**Arabidopsis thaliana SKS11 (L-ascorbate oxidase pectinesterase-like protein pollen-specific protein-like)**

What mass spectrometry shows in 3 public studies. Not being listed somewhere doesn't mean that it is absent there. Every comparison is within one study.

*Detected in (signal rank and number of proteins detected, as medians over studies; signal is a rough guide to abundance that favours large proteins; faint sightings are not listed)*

- mature pollen — no. 640 of 3700 (1 study)
- seed — no. 4500 of 7800 (1 study)

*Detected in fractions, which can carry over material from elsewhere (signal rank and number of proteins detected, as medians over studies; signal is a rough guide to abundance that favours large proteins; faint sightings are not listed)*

- inflorescence, nuclei-enriched extract — no. 380 of 3200 (1 study)